IGLV3-9 (Immunoglobulin lambda variable 3-9), Homo sapiens

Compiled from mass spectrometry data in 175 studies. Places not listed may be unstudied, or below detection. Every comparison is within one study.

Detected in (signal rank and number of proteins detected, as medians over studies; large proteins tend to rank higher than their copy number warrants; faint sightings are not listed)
follicular fluid  no. 57 of 980 (1 study)
trigeminal ganglion  no. 190 of 2300 (1 study)
tear fluid  no. 180 of 2100 (6 studies, 58 to 480)
bronchoalveolar lavage fluid  no. 200 of 1400 (2 studies, 160 to 230)
surgical drain fluid  no. 230 of 1700 (1 study)
blood plasma  no. 110 of 370 (46 studies, middle half 91 to 180)
gingival crevicular fluid (Homo sapiens with microbial community)  no. 290 of 2500 (1 study)
blood serum  no. 120 of 400 (17 studies, middle half 92 to 140)
myocardium  no. 510 of 6000 (1 study)
lymph node  no. 320 of 2000 (1 study)
sputum  no. 320 of 1800 (1 study)
nasal secretions  no. 310 of 1400 (1 study)
seroma fluid  no. 120 of 210 (1 study)
aqueous humor  no. 260 of 940 (4 studies, 78 to 510)
vitreous humor  no. 210 of 610 (2 studies, 73 to 350)
cerebrospinal fluid  no. 260 of 870 (13 studies, middle half 210 to 330)
drain fluid  no. 360 of 1500 (1 study)
synovial fluid  no. 160 of 310 (1 study)
amniotic fluid  no. 390 of 1700 (2 studies, 100 to 680)
wound fluid  no. 270 of 750 (1 study)
aortic valve  no. 620 of 3800 (1 study)
lymph node perfusate  no. 400 of 1500 (1 study)
thyroid  no. 460 of 1900 (1 study)
blood  no. 260 of 580 (1 study)
saliva  no. 320 of 750 (4 studies, 95 to 610)
uterine fluid  no. 570 of 2400 (1 study)
blood plasma (Homo sapiens with Severe acute respiratory syndrome coronavirus 2)  no. 200 of 290 (1 study)
melanoma  no. 850 of 4800 (1 study)
carotid atherosclerotic plaque  no. 820 of 4400 (1 study)
feces  no. 320 of 610 (1 study)
dermal interstitial fluid  no. 460 of 1300 (1 study)
urine  no. 650 of 2000 (5 studies, 200 to 1500)
bronchoalveolar lavage fluid (Homo sapiens with Severe acute respiratory syndrome coronavirus 2)  no. 410 of 720 (1 study)
pancreatic stroma  no. 1200 of 5300 (1 study)
upper respiratory tract swabs (Homo sapiens with Severe acute respiratory syndrome coronavirus 2)  no. 600 of 1200 (1 study)
head and neck squamous cell carcinoma tumor  no. 1900 of 9200 (1 study)
skin  no. 1400 of 4700 (5 studies, 530 to 2800)
soleus muscle  no. 1600 of 5800 (1 study)
anterior lens capsule  no. 1600 of 5500 (1 study)
dental plaque (microbial community with Homo sapiens)  no. 1100 of 2500 (1 study)
skull  no. 1300 of 3300 (1 study)
thoracic aorta  no. 2000 of 6800 (1 study)
lung  no. 2400 of 8800 (3 studies, 2100 to 3200)
liver metastasis  no. 2200 of 7000 (1 study)
colorectal tumor  no. 2700 of 10000 (1 study)
lung tumor  no. 2300 of 6600 (3 studies, 1800 to 3400)
pleura  no. 2300 of 5500 (1 study)
pancreas  no. 2400 of 6400 (3 studies, 1300 to 4300)
thrombus  no. 1500 of 2300 (1 study)
left ventricle  no. 2400 of 5500 (2 studies, 2300 to 2600)
ovarian tumor  no. 3000 of 8100 (2 studies, 2000 to 4000)
right atrium  no. 2400 of 5200 (1 study)
liver  no. 2600 of 5700 (4 studies, 2100 to 3700)
metastatic pancreatic ductal adenocarcinoma tumor  no. 3000 of 7000 (1 study)
esophagus  no. 3000 of 5900 (2 studies, 2900 to 3000)
brain  no. 3100 of 6300 (1 study)
heart  no. 2600 of 4200 (1 study)
exocrine pancreas parenchyma  no. 3100 of 5900 (1 study)
heart left ventricle  no. 3200 of 5500 (1 study)
kidney cortex  no. 3700 of 6200 (1 study)

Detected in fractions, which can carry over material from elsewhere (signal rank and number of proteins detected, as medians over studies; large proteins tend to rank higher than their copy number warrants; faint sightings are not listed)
ascites, soluble fraction  no. 69 of 380 (1 study)
kidney machine perfusate, depleted of abundant proteins  no. 99 of 600 (1 study)
blood plasma, depleted of abundant proteins  no. 220 of 2200 (3 studies, 180 to 650)
urine, extracellular vesicles  no. 260 of 2800 (2 studies, 220 to 290)
blood plasma, extracellular vesicles  no. 160 of 780 (6 studies, 110 to 540)
saliva, extracellular vesicles  no. 200 of 1100 (1 study)
ascites, extracellular vesicles  no. 350 of 1600 (2 studies, 230 to 460)
platelets, secretome  no. 520 of 1900 (1 study)

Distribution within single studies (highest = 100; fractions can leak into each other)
fractions of blood plasma: whole 100, extracellular vesicles 82, depleted of abundant proteins 2

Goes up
12 months of age vs 3 months of age — serum from infants in a mother-infant cohort — 1.6× (n=22)
primary ciliary dyskinesia vs cystic fibrosis before therapy — sputum of adults and adolescents — 1.7× (n=29)
CKD stage 3 vs healthy controls — urine of adult people — 6.9× (n=6)
CKD stage 5 vs healthy controls — urine of adult people — 12× (n=6)
CKD stage 5 vs CKD stage 1 — urine of adult people — 4× (n=9)
reconditioning with whole blood vs decellularized — tissue-engineered human veins — 5× (n=15)

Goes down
adrenocortical tumour vs normal adrenal tissue — adrenal gland tissue from children — 2.2× (n=32)
7 days storage vs immediate processing, citrate tube — large extracellular vesicles isolated from blood plasma of healthy adults — 6.8× (n=3)
abrocitinib 4 weeks vs before treatment, lesional skin — skin tape strips from adults with moderate-to-severe atopic dermatitis, abrocitinib arm — 3.7× (n=11)

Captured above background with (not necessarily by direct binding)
OxPAPC liposome pull-down vs PAPC liposome pull-down, CHAPS eluate — streptavidin-bead pull-downs from pooled human blood plasma — 2.1× (n=3)
streptolysin O pull-down vs GFP alone, undiluted plasma — Strep-Tactin pull-downs from pooled human blood plasma — 23× (n=3, technical repeats)
C5a peptidase pull-down vs GFP alone, undiluted plasma — Strep-Tactin pull-downs from pooled human blood plasma — 19× (n=3, technical repeats)
streptolysin O pull-down vs GFP alone, plasma diluted to 50% — Strep-Tactin pull-downs from pooled human blood plasma — 43× (n=3, technical repeats)
C5a peptidase pull-down vs GFP alone, plasma diluted to 50% — Strep-Tactin pull-downs from pooled human blood plasma — 27× (n=3, technical repeats)

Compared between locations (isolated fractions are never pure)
EV-rich SEC fraction vs bulk protein SEC fraction — Homo sapiens ascites — 8.9× lower (n=12)
extracellular vesicles vs neat plasma — Homo sapiens blood plasma — 21× higher (n=2, technical repeats)